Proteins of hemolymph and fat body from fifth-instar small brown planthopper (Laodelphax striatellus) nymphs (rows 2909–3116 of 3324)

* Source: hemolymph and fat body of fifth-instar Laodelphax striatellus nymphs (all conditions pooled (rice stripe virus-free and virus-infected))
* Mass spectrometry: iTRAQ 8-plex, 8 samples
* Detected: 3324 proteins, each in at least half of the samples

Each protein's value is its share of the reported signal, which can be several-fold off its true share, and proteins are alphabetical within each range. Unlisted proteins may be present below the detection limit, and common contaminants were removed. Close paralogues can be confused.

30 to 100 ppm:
{"Id": "Cluster-10023.0", "Protein": "XP_022196530.1 transducin beta-like protein 3", "Matched species": "Nilaparvata lugens"}
{"Id": "Cluster-10040.0", "Protein": "Histone H2A.V", "Matched species": ""}
{"Id": "Cluster-10436.0", "Protein": "APU50789.1 gluconolactonase-like protein 569", "Matched species": "Saccoglossus kowalevskii"}
{"Id": "Cluster-10526.0", "Protein": "EDS34299.1 conserved hypothetical protein", "Matched species": "Culex quinquefasciatus"}
{"Id": "Cluster-10803.0", "Protein": "EFO61948.1 Pyruvate-flavodoxin oxidoreductase", "Matched species": "Giardia lamblia"}
{"Id": "Cluster-10828.0", "Protein": "XP_022204737.1 LOW QUALITY PROTEIN: D..L-glyceraldehyde reductase-like", "Matched species": "Nilaparvata lugens"}
{"Id": "Cluster-10861.0", "Protein": "XP_022204860.1 tudor domain-containing protein 3, partial", "Matched species": "Nilaparvata lugens"}
{"Id": "Cluster-11121.0", "Protein": "XP_022201887.1 uncharacterized protein LOC111058642", "Matched species": "Nilaparvata lugens"}
{"Id": "Cluster-11583.0", "Protein": "XP_022203716.1 unconventional myosin-IXa-like, partial", "Matched species": "Nilaparvata lugens"}
{"Id": "Cluster-11611.0", "Protein": "XP_022190805.1 glutaredoxin-related protein 5, mitochondrial", "Matched species": "Nilaparvata lugens"}
{"Id": "Cluster-11837.0", "Protein": "XP_022204799.1 elongation factor 1-alpha", "Matched species": "Nilaparvata lugens"}
{"Id": "Cluster-11875.0", "Protein": "XP_022205106.1 calcium permeable stress-gated cation channel 1-like", "Matched species": "Nilaparvata lugens"}
{"Id": "Cluster-11999.0", "Protein": "PFX24894.1 Mitochondrial intermembrane space import and assembly protein 40", "Matched species": "Stylophora pistillata"}
{"Id": "Cluster-12100.0", "Protein": "AEE61583.1 unknown", "Matched species": "Dendroctonus ponderosae"}
{"Id": "Cluster-12136.0", "Protein": "XP_014245836.1 WD repeat-containing protein 91 isoform X1", "Matched species": "Cimex lectularius"}
{"Id": "Cluster-12295.0", "Protein": "EEN55465.1 hypothetical protein BRAFLDRAFT_281217", "Matched species": "Branchiostoma floridae"}
{"Id": "Cluster-12473.0", "Protein": "XP_019543619.1 PREDICTED: fumarylacetoacetase-like", "Matched species": "Aedes albopictus"}
{"Id": "Cluster-12502.0", "Protein": "XP_021351275.1 vesicle-associated membrane protein 4-like isoform X2", "Matched species": "Mizuhopecten yessoensis"}
{"Id": "Cluster-12744.0", "Protein": "XP_022197423.1 uncharacterized protein LOC111054663", "Matched species": "Nilaparvata lugens"}
{"Id": "Cluster-1372.0", "Protein": "XP_022202231.1 ubiquitin-associated domain-containing protein 1", "Matched species": "Nilaparvata lugens"}
{"Id": "Cluster-1431.0", "Protein": "XP_008553890.1 PREDICTED: actin-related protein 3", "Matched species": "Microplitis demolitor"}
{"Id": "Cluster-1493.0", "Protein": "XP_022204505.1 UPF0613 protein PB24D3.06c-like", "Matched species": "Nilaparvata lugens"}
{"Id": "Cluster-1952.0", "Protein": "XP_022184295.1 protein FAN-like", "Matched species": "Nilaparvata lugens"}
{"Id": "Cluster-1992.0", "Protein": "XP_022195352.1 centriolin-like", "Matched species": "Nilaparvata lugens"}
{"Id": "Cluster-2812.0", "Protein": "XP_022192656.1 methionine--tRNA ligase, mitochondrial-like", "Matched species": "Nilaparvata lugens"}
{"Id": "Cluster-2813.0", "Protein": "XP_004364325.1 MADS box protein", "Matched species": "Capsaspora owczarzaki"}
{"Id": "Cluster-2960.0", "Protein": "XP_004995867.1 NADH-ubiquinone oxidoreductase 75 kDa subunit", "Matched species": "Salpingoeca rosetta"}
{"Id": "Cluster-3100.0", "Protein": "XP_022203828.1 gem-associated protein 5-like, partial", "Matched species": "Nilaparvata lugens"}
{"Id": "Cluster-3136.0", "Protein": "GAM26794.1 hypothetical protein SAMD00019534_099690", "Matched species": "Acytostelium subglobosum"}
{"Id": "Cluster-3630.0", "Protein": "XP_014154443.1 hypothetical protein SARC_07113", "Matched species": "Sphaeroforma arctica"}
{"Id": "Cluster-3856.0", "Protein": "KYQ92140.1 vacuolar H+ ATPase F subunit", "Matched species": "Tieghemostelium lacteum"}
{"Id": "Cluster-4718.0", "Protein": "XP_022198102.1 vesicle transport protein USE1", "Matched species": "Nilaparvata lugens"}
{"Id": "Cluster-4760.1", "Protein": "XP_014215028.1 cAMP-dependent protein kinase catalytic subunit", "Matched species": "Copidosoma floridanum"}
{"Id": "Cluster-4906.2", "Protein": "PNF15326.1 hypothetical protein B7P43_G00938", "Matched species": "Cryptotermes secundus"}
{"Id": "Cluster-5211.0", "Protein": "KNC24534.1 hypothetical protein FF38_03395, partial", "Matched species": "Lucilia cuprina"}
{"Id": "Cluster-5236.0", "Protein": "EEB14539.1 U2 small nuclear ribonucleoprotein A', putative", "Matched species": "Pediculus humanus"}
{"Id": "Cluster-5397.0", "Protein": "AVD96940.1 putative APN-4", "Matched species": "Nilaparvata lugens"}
{"Id": "Cluster-5560.0", "Protein": "EFA06278.1 THAP domain-containing protein 4-like Protein", "Matched species": "Tribolium castaneum"}
{"Id": "Cluster-594.0", "Protein": "XP_022183956.1 titin homolog, partial", "Matched species": "Nilaparvata lugens"}
{"Id": "Cluster-5976.0", "Protein": "OWF37044.1 60S ribosomal protein L44 Q", "Matched species": "Mizuhopecten yessoensis"}
{"Id": "Cluster-6137.0", "Protein": "EGD82912.1 hypothetical protein PTSG_03544", "Matched species": "Salpingoeca rosetta"}
{"Id": "Cluster-6381.0", "Protein": "XP_015760992.1 PREDICTED: sphingolipid C9-methyltransferase-like", "Matched species": "Acropora digitifera"}
{"Id": "Cluster-6465.1", "Protein": "XP_022184293.1 TBC1 domain family member 20 isoform X1", "Matched species": "Nilaparvata lugens"}
{"Id": "Cluster-655.0", "Protein": "XP_022203985.1 guanine nucleotide-binding protein G..s.. subunit alpha", "Matched species": "Nilaparvata lugens"}
{"Id": "Cluster-6922.0", "Protein": "XP_792832.2 PREDICTED: actin-related protein 2..3 complex subunit 4", "Matched species": "Strongylocentrotus purpuratus"}
{"Id": "Cluster-7210.0", "Protein": "XP_004225514.1 PREDICTED: NADH dehydrogenase [ubiquinone] 1 alpha subcomplex subunit 12-like", "Matched species": "Ciona intestinalis"}
{"Id": "Cluster-7535.0", "Protein": "CEO98145.1 hypothetical protein PBRA_006259", "Matched species": "Plasmodiophora brassicae"}
{"Id": "Cluster-7591.10206", "Protein": "XP_022198463.1 protein wntless-like", "Matched species": "Nilaparvata lugens"}
{"Id": "Cluster-7591.10223", "Protein": "XP_022207695.1 ubiquitin-conjugating enzyme E2 L3", "Matched species": "Nilaparvata lugens"}
{"Id": "Cluster-7591.10440", "Protein": "XP_022187062.1 cuticle protein 21-like", "Matched species": "Nilaparvata lugens"}
{"Id": "Cluster-7591.10518", "Protein": "XP_022203418.1 sericin 1-like, partial", "Matched species": "Nilaparvata lugens"}
{"Id": "Cluster-7591.10557", "Protein": "XP_022200317.1 cuticle protein 7-like", "Matched species": "Nilaparvata lugens"}
{"Id": "Cluster-7591.10776", "Protein": "XP_001944081.2 PREDICTED: alpha-N-acetylgalactosaminidase", "Matched species": "Acyrthosiphon pisum"}
{"Id": "Cluster-7591.10787", "Protein": "XP_022199551.1 pupal cuticle protein C1B-like", "Matched species": "Nilaparvata lugens"}
{"Id": "Cluster-7591.10943", "Protein": "XP_022188234.1 39S ribosomal protein L35, mitochondrial", "Matched species": "Nilaparvata lugens"}
{"Id": "Cluster-7591.11138", "Protein": "XP_022195634.1 immunoglobulin-binding protein 1 isoform X1", "Matched species": "Nilaparvata lugens"}
{"Id": "Cluster-7591.1114", "Protein": "XP_022183821.1 protein kintoun", "Matched species": "Nilaparvata lugens"}
{"Id": "Cluster-7591.11470", "Protein": "XP_022193037.1 tRNA ..uracil..54..-C..5....-methyltransferase homolog-B-like isoform X1", "Matched species": "Nilaparvata lugens"}
{"Id": "Cluster-7591.11578", "Protein": "XP_022201878.1 tetraspanin-18-like", "Matched species": "Nilaparvata lugens"}
{"Id": "Cluster-7591.11626", "Protein": "XP_022194262.1 vesicle-associated membrane protein 7 isoform X1", "Matched species": "Nilaparvata lugens"}
{"Id": "Cluster-7591.11684", "Protein": "XP_022201983.1 matrix metalloproteinase-14-like", "Matched species": "Nilaparvata lugens"}
{"Id": "Cluster-7591.11780", "Protein": "XP_022185228.1 proteasome subunit alpha type-2", "Matched species": "Nilaparvata lugens"}
{"Id": "Cluster-7591.12026", "Protein": "XP_022206464.1 protein crumbs homolog 2-like", "Matched species": "Nilaparvata lugens"}
{"Id": "Cluster-7591.12235", "Protein": "APA33951.1 seminal fluid protein", "Matched species": "Nilaparvata lugens"}
{"Id": "Cluster-7591.12238", "Protein": "XP_022203501.1 uncharacterized protein LOC111060163, partial", "Matched species": "Nilaparvata lugens"}
{"Id": "Cluster-7591.12486", "Protein": "AEC04824.1 putative mucin-like protein", "Matched species": "Laodelphax striatellus"}
{"Id": "Cluster-7591.12551", "Protein": "XP_022193064.1 peroxidasin homolog", "Matched species": "Nilaparvata lugens"}
{"Id": "Cluster-7591.12600", "Protein": "XP_022196175.1 nuclear envelope integral membrane protein 1-like isoform X1", "Matched species": "Nilaparvata lugens"}
{"Id": "Cluster-7591.12668", "Protein": "XP_022197774.1 importin subunit alpha-like", "Matched species": "Nilaparvata lugens"}
{"Id": "Cluster-7591.12888", "Protein": "XP_022187755.1 exocyst complex component 7-like", "Matched species": "Nilaparvata lugens"}
{"Id": "Cluster-7591.13000", "Protein": "PSN48111.1 Pre-mRNA-splicing factor SYF1", "Matched species": "Blattella germanica"}
{"Id": "Cluster-7591.13083", "Protein": "XP_022204679.1 leukocyte elastase inhibitor-like", "Matched species": "Nilaparvata lugens"}
{"Id": "Cluster-7591.13119", "Protein": "XP_022198284.1 spatacsin", "Matched species": "Nilaparvata lugens"}
{"Id": "Cluster-7591.13538", "Protein": "XP_022201323.1 zinc finger CCCH domain-containing protein 18-like", "Matched species": "Nilaparvata lugens"}
{"Id": "Cluster-7591.1360", "Protein": "XP_022196106.1 insulin receptor substrate 2 isoform X4", "Matched species": "Nilaparvata lugens"}
{"Id": "Cluster-7591.14118", "Protein": "XP_022183867.1 LOW QUALITY PROTEIN: hemicentin-1-like", "Matched species": "Nilaparvata lugens"}
{"Id": "Cluster-7591.14123", "Protein": "XP_022188652.1 CD63 antigen-like", "Matched species": "Nilaparvata lugens"}
{"Id": "Cluster-7591.14144", "Protein": "XP_022201697.1 major facilitator superfamily domain-containing protein 6-A-like", "Matched species": "Nilaparvata lugens"}
{"Id": "Cluster-7591.14210", "Protein": "XP_022193459.1 KH domain-containing protein akap-1", "Matched species": "Nilaparvata lugens"}
{"Id": "Cluster-7591.14336", "Protein": "XP_022185162.1 uncharacterized protein F09G8.5 isoform X2", "Matched species": "Nilaparvata lugens"}
{"Id": "Cluster-7591.14510", "Protein": "XP_022199829.1 ATP-dependent RNA helicase WM6", "Matched species": "Nilaparvata lugens"}
{"Id": "Cluster-7591.14544", "Protein": "XP_022193366.1 nuclear envelope phosphatase-regulatory subunit 1-like", "Matched species": "Nilaparvata lugens"}
{"Id": "Cluster-7591.14604", "Protein": "XP_022197910.1 ubiquitin thioesterase OTU1", "Matched species": "Nilaparvata lugens"}
{"Id": "Cluster-7591.14894", "Protein": "XP_022187725.1 galactokinase-like", "Matched species": "Nilaparvata lugens"}
{"Id": "Cluster-7591.14903", "Protein": "XP_022185223.1 mitochondrial coenzyme A transporter SLC25A42", "Matched species": "Nilaparvata lugens"}
{"Id": "Cluster-7591.1508", "Protein": "XP_023717975.1 bumetanide-sensitive sodium-..potassium..-chloride cotransporter isoform X2", "Matched species": "Cryptotermes secundus"}
{"Id": "Cluster-7591.15105", "Protein": "XP_022199765.1 uncharacterized protein LOC111056372", "Matched species": "Nilaparvata lugens"}
{"Id": "Cluster-7591.15214", "Protein": "XP_022198619.1 guanine deaminase-like", "Matched species": "Nilaparvata lugens"}
{"Id": "Cluster-7591.15246", "Protein": "PNF31490.1 hypothetical protein B7P43_G00751", "Matched species": "Cryptotermes secundus"}
{"Id": "Cluster-7591.15292", "Protein": "XP_022185760.1 SUMO-conjugating enzyme UBC9-B isoform X1", "Matched species": "Nilaparvata lugens"}
{"Id": "Cluster-7591.15302", "Protein": "XP_022190654.1 uncharacterized protein LOC111048979 isoform X1", "Matched species": "Nilaparvata lugens"}
{"Id": "Cluster-7591.15946", "Protein": "XP_022205329.1 oxysterol-binding protein-related protein 9 isoform X3", "Matched species": "Nilaparvata lugens"}
{"Id": "Cluster-7591.16115", "Protein": "XP_022202352.1 uncharacterized protein LOC111059054 isoform X3", "Matched species": "Nilaparvata lugens"}
{"Id": "Cluster-7591.16602", "Protein": "XP_021929320.1 brefeldin A-inhibited guanine nucleotide-exchange protein 1 isoform X2", "Matched species": "Zootermopsis nevadensis"}
{"Id": "Cluster-7591.16700", "Protein": "XP_022203939.1 G kinase-anchoring protein 1-like", "Matched species": "Nilaparvata lugens"}
{"Id": "Cluster-7591.16738", "Protein": "XP_022207881.1 proteoglycan Cow", "Matched species": "Nilaparvata lugens"}
{"Id": "Cluster-7591.16993", "Protein": "XP_022184730.1 uncharacterized protein LOC111043990", "Matched species": "Nilaparvata lugens"}
{"Id": "Cluster-7591.16995", "Protein": "XP_022189142.1 pinin-like", "Matched species": "Nilaparvata lugens"}
{"Id": "Cluster-7591.17044", "Protein": "XP_018911851.1 PREDICTED: ran-specific GTPase-activating protein-like", "Matched species": "Bemisia tabaci"}
{"Id": "Cluster-7591.17122", "Protein": "XP_022189685.1 zinc transporter ZIP9-A isoform X1", "Matched species": "Nilaparvata lugens"}
{"Id": "Cluster-7591.17312", "Protein": "XP_022206409.1 uncharacterized protein LOC111063030", "Matched species": "Nilaparvata lugens"}
{"Id": "Cluster-7591.17357", "Protein": "XP_022194281.1 Down syndrome cell adhesion molecule homolog", "Matched species": "Nilaparvata lugens"}
{"Id": "Cluster-7591.17606", "Protein": "XP_022188856.1 proteolipid protein DM beta-like", "Matched species": "Nilaparvata lugens"}
{"Id": "Cluster-7591.17683", "Protein": "XP_022200503.1 aspartyl..asparaginyl beta-hydroxylase isoform X1", "Matched species": "Nilaparvata lugens"}
{"Id": "Cluster-7591.17831", "Protein": "XP_022187793.1 ATP-dependent RNA helicase DDX51", "Matched species": "Nilaparvata lugens"}
{"Id": "Cluster-7591.17868", "Protein": "XP_022199601.1 protein asteroid-like", "Matched species": "Nilaparvata lugens"}
{"Id": "Cluster-7591.17887", "Protein": "XP_022201030.1 ubiquitin carboxyl-terminal hydrolase 47-like", "Matched species": "Nilaparvata lugens"}
{"Id": "Cluster-7591.17900", "Protein": "XP_022192336.1 thiamin pyrophosphokinase 1", "Matched species": "Nilaparvata lugens"}
{"Id": "Cluster-7591.18068", "Protein": "XP_012274714.1 transmembrane protein 184B isoform X2", "Matched species": "Orussus abietinus"}
{"Id": "Cluster-7591.18137", "Protein": "XP_022196557.1 probable E3 ubiquitin-protein ligase HERC4", "Matched species": "Nilaparvata lugens"}
{"Id": "Cluster-7591.18158", "Protein": "ALU67498.1 yellow", "Matched species": "Nilaparvata lugens"}
{"Id": "Cluster-7591.18307", "Protein": "XP_022184661.1 RNA-binding protein 28", "Matched species": "Nilaparvata lugens"}
{"Id": "Cluster-7591.1868", "Protein": "XP_022193352.1 TRMT1-like protein", "Matched species": "Nilaparvata lugens"}
{"Id": "Cluster-7591.18830", "Protein": "XP_022203669.1 protein SET-like", "Matched species": "Nilaparvata lugens"}
{"Id": "Cluster-7591.19059", "Protein": "XP_022196964.1 putative phosphatidate phosphatase isoform X2", "Matched species": "Nilaparvata lugens"}
{"Id": "Cluster-7591.1927", "Protein": "XP_002423386.1 NADH-ubiquinone oxidoreductase 40 kDa subunit, putative", "Matched species": "Pediculus humanus"}
{"Id": "Cluster-7591.19286", "Protein": "XP_022201955.1 fibrillin-1-like", "Matched species": "Nilaparvata lugens"}
{"Id": "Cluster-7591.19350", "Protein": "XP_022196355.1 ribosome-recycling factor, mitochondrial", "Matched species": "Nilaparvata lugens"}
{"Id": "Cluster-7591.19476", "Protein": "XP_022197949.1 39S ribosomal protein L39, mitochondrial", "Matched species": "Nilaparvata lugens"}
{"Id": "Cluster-7591.19640", "Protein": "XP_022191666.1 probable ATP-dependent RNA helicase DDX31", "Matched species": "Nilaparvata lugens"}
{"Id": "Cluster-7591.19687", "Protein": "XP_022183920.1 uncharacterized protein LOC111043315", "Matched species": "Nilaparvata lugens"}
{"Id": "Cluster-7591.19695", "Protein": "XP_022194550.1 enoyl-CoA delta isomerase 2, mitochondrial-like", "Matched species": "Nilaparvata lugens"}
{"Id": "Cluster-7591.19887", "Protein": "XP_023704951.1 DEAD-box helicase Dbp80", "Matched species": "Cryptotermes secundus"}
{"Id": "Cluster-7591.20128", "Protein": "XP_022189804.1 vacuolar protein sorting-associated protein 11 homolog", "Matched species": "Nilaparvata lugens"}
{"Id": "Cluster-7591.20130", "Protein": "XP_022187495.1 AMMECR1-like protein", "Matched species": "Nilaparvata lugens"}
{"Id": "Cluster-7591.20168", "Protein": "XP_022201962.1 V-type proton ATPase 116 kDa subunit a isoform X1", "Matched species": "Nilaparvata lugens"}
{"Id": "Cluster-7591.20513", "Protein": "XP_022185882.1 flocculation protein FLO11-like isoform X1", "Matched species": "Nilaparvata lugens"}
{"Id": "Cluster-7591.2054", "Protein": "XP_022191996.1 U1 small nuclear ribonucleoprotein A", "Matched species": "Nilaparvata lugens"}
{"Id": "Cluster-7591.2062", "Protein": "XP_024219669.1 F-BAR domain only protein 2-like", "Matched species": "Halyomorpha halys"}
{"Id": "Cluster-7591.20987", "Protein": "XP_022196004.1 UDP-glucuronosyltransferase-like", "Matched species": "Nilaparvata lugens"}
{"Id": "Cluster-7591.21310", "Protein": "XP_022187832.1 peroxisomal membrane protein 11B", "Matched species": "Nilaparvata lugens"}
{"Id": "Cluster-7591.21365", "Protein": "XP_014258949.1 CLIP-associating protein 1-A isoform X5", "Matched species": "Cimex lectularius"}
{"Id": "Cluster-7591.21623", "Protein": "XP_022186671.1 probable methyltransferase TARBP1", "Matched species": "Nilaparvata lugens"}
{"Id": "Cluster-7591.21740", "Protein": "BAX57180.1 phosphate carrier 2", "Matched species": "Nilaparvata lugens"}
{"Id": "Cluster-7591.21933", "Protein": "XP_023702466.1 cytoplasmic phosphatidylinositol transfer protein 1 isoform X1", "Matched species": "Cryptotermes secundus"}
{"Id": "Cluster-7591.21959", "Protein": "XP_022186060.1 UBX domain-containing protein 4-like", "Matched species": "Nilaparvata lugens"}
{"Id": "Cluster-7591.2201", "Protein": "XP_022189599.1 neuroguidin", "Matched species": "Nilaparvata lugens"}
{"Id": "Cluster-7591.22024", "Protein": "XP_022186828.1 transcriptional regulator ATRX-like", "Matched species": "Nilaparvata lugens"}
{"Id": "Cluster-7591.22061", "Protein": "XP_022184670.1 uncharacterized protein LOC111043934 isoform X2", "Matched species": "Nilaparvata lugens"}
{"Id": "Cluster-7591.22140", "Protein": "XP_022207748.1 exonuclease mut-7 homolog", "Matched species": "Nilaparvata lugens"}
{"Id": "Cluster-7591.22152", "Protein": "PSN43108.1 hypothetical protein C0J52_10474", "Matched species": "Blattella germanica"}
{"Id": "Cluster-7591.2220", "Protein": "XP_022196494.1 bifunctional coenzyme A synthase", "Matched species": "Nilaparvata lugens"}
{"Id": "Cluster-7591.22575", "Protein": "XP_023707478.1 transcription elongation factor S-II", "Matched species": "Cryptotermes secundus"}
{"Id": "Cluster-7591.22609", "Protein": "XP_022184842.1 ribosome biogenesis protein BRX1 homolog isoform X2", "Matched species": "Nilaparvata lugens"}
{"Id": "Cluster-7591.22691", "Protein": "XP_022188867.1 tyrosine--tRNA ligase, mitochondrial-like", "Matched species": "Nilaparvata lugens"}
{"Id": "Cluster-7591.22874", "Protein": "XP_022187377.1 zinc finger CCCH domain-containing protein 11A-like", "Matched species": "Nilaparvata lugens"}
{"Id": "Cluster-7591.23194", "Protein": "XP_015757450.1 PREDICTED: cytochrome c oxidase subunit 6A, mitochondrial-like", "Matched species": "Acropora digitifera"}
{"Id": "Cluster-7591.23204", "Protein": "XP_022189892.1 gamma-tubulin complex component 2-like", "Matched species": "Nilaparvata lugens"}
{"Id": "Cluster-7591.23756", "Protein": "XP_022188840.1 putative RNA-binding protein Luc7-like 2 isoform X1", "Matched species": "Nilaparvata lugens"}
{"Id": "Cluster-7591.23846", "Protein": "XP_022194362.1 fatty acyl-CoA reductase 1", "Matched species": "Nilaparvata lugens"}
{"Id": "Cluster-7591.23872", "Protein": "XP_014242046.1 E3 ubiquitin-protein ligase Ubr3 isoform X3", "Matched species": "Cimex lectularius"}
{"Id": "Cluster-7591.2414", "Protein": "XP_020296834.1 cytoplasmic protein NCK1 isoform X1", "Matched species": "Pseudomyrmex gracilis"}
{"Id": "Cluster-7591.2506", "Protein": "XP_022202883.1 integrator complex subunit 5-like", "Matched species": "Nilaparvata lugens"}
{"Id": "Cluster-7591.2693", "Protein": "XP_022190343.1 transmembrane emp24 domain-containing protein 6", "Matched species": "Nilaparvata lugens"}
{"Id": "Cluster-7591.2759", "Protein": "XP_022207657.1 LOW QUALITY PROTEIN: cyclin-dependent kinase 2-like", "Matched species": "Nilaparvata lugens"}
{"Id": "Cluster-7591.2827", "Protein": "XP_022192584.1 exocyst complex component 1-like", "Matched species": "Nilaparvata lugens"}
{"Id": "Cluster-7591.3073", "Protein": "XP_022184729.1 adenosine monophosphate-protein transferase FICD homolog", "Matched species": "Nilaparvata lugens"}
{"Id": "Cluster-7591.3763", "Protein": "XP_022184786.1 probable pterin-4-alpha-carbinolamine dehydratase", "Matched species": "Nilaparvata lugens"}
{"Id": "Cluster-7591.378", "Protein": "XP_022202112.1 1-phosphatidylinositol 4,5-bisphosphate phosphodiesterase gamma-1", "Matched species": "Nilaparvata lugens"}
{"Id": "Cluster-7591.4027", "Protein": "XP_022199590.1 selenoprotein M-like", "Matched species": "Nilaparvata lugens"}
{"Id": "Cluster-7591.4036", "Protein": "XP_022196937.1 ER membrane protein complex subunit 6", "Matched species": "Nilaparvata lugens"}
{"Id": "Cluster-7591.4164", "Protein": "XP_022191998.1 ras-related protein Rab-21", "Matched species": "Nilaparvata lugens"}
{"Id": "Cluster-7591.4235", "Protein": "XP_022195842.1 group XIIA secretory phospholipase A2 isoform X1", "Matched species": "Nilaparvata lugens"}
{"Id": "Cluster-7591.4386", "Protein": "XP_022198237.1 serine..threonine-protein kinase RIO2-like", "Matched species": "Nilaparvata lugens"}
{"Id": "Cluster-7591.4570", "Protein": "XP_022190033.1 p21-activated protein kinase-interacting protein 1-like", "Matched species": "Nilaparvata lugens"}
{"Id": "Cluster-7591.4618", "Protein": "XP_022193056.1 LOW QUALITY PROTEIN: hepatocyte growth factor-regulated tyrosine kinase substrate", "Matched species": "Nilaparvata lugens"}
{"Id": "Cluster-7591.4670", "Protein": "XP_022208011.1 eukaryotic translation initiation factor 6-like", "Matched species": "Nilaparvata lugens"}
{"Id": "Cluster-7591.516", "Protein": "XP_022198473.1 uncharacterized protein LOC111055564", "Matched species": "Nilaparvata lugens"}
{"Id": "Cluster-7591.5499", "Protein": "XP_022186568.1 uncharacterized protein LOC111045454", "Matched species": "Nilaparvata lugens"}
{"Id": "Cluster-7591.5558", "Protein": "XP_022184666.1 vacuolar protein sorting-associated protein 53 homolog", "Matched species": "Nilaparvata lugens"}
{"Id": "Cluster-7591.5590", "Protein": "XP_022199374.1 annexin B9-like isoform X1", "Matched species": "Nilaparvata lugens"}
{"Id": "Cluster-7591.5623", "Protein": "XP_022197207.1 Down syndrome critical region protein 3", "Matched species": "Nilaparvata lugens"}
{"Id": "Cluster-7591.5636", "Protein": "XP_022184138.1 polyadenylate-binding protein-interacting protein 2", "Matched species": "Nilaparvata lugens"}
{"Id": "Cluster-7591.5710", "Protein": "XP_022192433.1 GDP-fucose protein O-fucosyltransferase 1", "Matched species": "Nilaparvata lugens"}
{"Id": "Cluster-7591.5805", "Protein": "XP_023722127.1 FAD-linked sulfhydryl oxidase ALR", "Matched species": "Cryptotermes secundus"}
{"Id": "Cluster-7591.5984", "Protein": "XP_022190703.1 UPF0545 protein C22orf39 homolog", "Matched species": "Nilaparvata lugens"}
{"Id": "Cluster-7591.6583", "Protein": "XP_022194128.1 39S ribosomal protein L43, mitochondrial", "Matched species": "Nilaparvata lugens"}
{"Id": "Cluster-7591.6665", "Protein": "XP_022188199.1 selenoprotein S-like", "Matched species": "Nilaparvata lugens"}
{"Id": "Cluster-7591.7193", "Protein": "XP_022193032.1 peroxiredoxin-2-like", "Matched species": "Nilaparvata lugens"}
{"Id": "Cluster-7591.809", "Protein": "XP_022187922.1 DNA ligase 1-like, partial", "Matched species": "Nilaparvata lugens"}
{"Id": "Cluster-7591.8167", "Protein": "XP_022200617.1 engulfment and cell motility protein 1", "Matched species": "Nilaparvata lugens"}
{"Id": "Cluster-7591.8220", "Protein": "XP_022188890.1 calcium channel flower isoform X1", "Matched species": "Nilaparvata lugens"}
{"Id": "Cluster-7591.8657", "Protein": "XP_022185949.1 E3 ubiquitin-protein ligase TRIP12-like", "Matched species": "Nilaparvata lugens"}
{"Id": "Cluster-7591.8808", "Protein": "XP_022198256.1 mitochondrial import inner membrane translocase subunit Tim9-like", "Matched species": "Nilaparvata lugens"}
{"Id": "Cluster-7591.9075", "Protein": "XP_022199004.1 transmembrane protein 268-like", "Matched species": "Nilaparvata lugens"}
{"Id": "Cluster-7591.9435", "Protein": "XP_022198335.1 hexosaminidase D-like isoform X1", "Matched species": "Nilaparvata lugens"}
{"Id": "Cluster-7591.9472", "Protein": "XP_022185776.1 farnesyl pyrophosphate synthase-like", "Matched species": "Nilaparvata lugens"}
{"Id": "Cluster-7591.9802", "Protein": "XP_001360892.3 uncharacterized protein Dpse_GA17833", "Matched species": "Drosophila pseudoobscura"}
{"Id": "Cluster-7730.0", "Protein": "PNF15674.1 hypothetical protein B7P43_G14260", "Matched species": "Cryptotermes secundus"}
{"Id": "Cluster-7797.0", "Protein": "XP_019613825.1 PREDICTED: splicing factor U2AF 50 kDa subunit-like isoform X3", "Matched species": "Branchiostoma belcheri"}
{"Id": "Cluster-8024.1", "Protein": "EDV24885.1 hypothetical protein TRIADDRAFT_25500", "Matched species": "Trichoplax adhaerens"}
{"Id": "Cluster-8197.0", "Protein": "XP_022204955.1 eukaryotic translation initiation factor 6", "Matched species": "Nilaparvata lugens"}
{"Id": "Cluster-8270.0", "Protein": "XP_004349041.2 ubiquitin-conjugating enzyme E2N", "Matched species": "Capsaspora owczarzaki"}
{"Id": "Cluster-852.0", "Protein": "XP_022207932.1 WD repeat-containing protein 92", "Matched species": "Nilaparvata lugens"}
{"Id": "Cluster-8609.0", "Protein": "XP_004365794.1 coatomer subunit beta", "Matched species": "Capsaspora owczarzaki"}
{"Id": "Cluster-8753.1", "Protein": "AFP23124.1 mitochondrial Mn-superoxide dismutase precursor", "Matched species": "Phascolosoma esculenta"}
{"Id": "Cluster-8964.0", "Protein": "XP_015795486.1 PREDICTED: mitochondrial import inner membrane translocase subunit tim16-B-like", "Matched species": "Tetranychus urticae"}
{"Id": "Cluster-9286.0", "Protein": "OAD47026.1 ATP synthase subunit delta, mitochondrial", "Matched species": "Eufriesea mexicana"}
{"Id": "Cluster-9376.0", "Protein": "XP_022195465.1 polymerase delta-interacting protein 3-like", "Matched species": "Nilaparvata lugens"}
{"Id": "Cluster-9834.0", "Protein": "XP_022197923.1 heat shock 70 kDa protein II-like", "Matched species": "Nilaparvata lugens"}
{"Id": "Cluster-9838.3", "Protein": "XP_022198540.1 tripartite motif-containing protein 2-like, partial", "Matched species": "Nilaparvata lugens"}
{"Id": "Cluster-9900.0", "Protein": "XP_021952511.1 NADH dehydrogenase [ubiquinone] 1 alpha subcomplex subunit 6-like", "Matched species": "Folsomia candida"}
{"Id": "Cluster-9992.0", "Protein": "CEL92087.1 unnamed protein product", "Matched species": "Vitrella brassicaformis"}
{"Id": "PIR5", "Protein": "sp_P46999_PIR5_YEAST Cell wall protein PIR5", "Matched species": "Saccharomyces cerevisiae"}
{"Id": "S6", "Protein": "sp_Q8QV05_VP6_FDVS Uncharacterized protein VP6", "Matched species": "Fiji disease virus"}
{"Id": "SPAC3H8.02", "Protein": "sp_Q10138_YAS2_SCHPO CRAL-TRIO domain-containing protein C3H8.02", "Matched species": "Schizosaccharomyces pombe"}
{"Id": "TIF32", "Protein": "sp_A4RM69_EIF3A_MAGO7 Eukaryotic translation initiation factor 3 subunit A", "Matched species": "Magnaporthe oryzae"}
{"Id": "tom22", "Protein": "sp_Q07335_TOM22_NEUCR Mitochondrial import receptor subunit tom22", "Matched species": "Neurospora crassa"}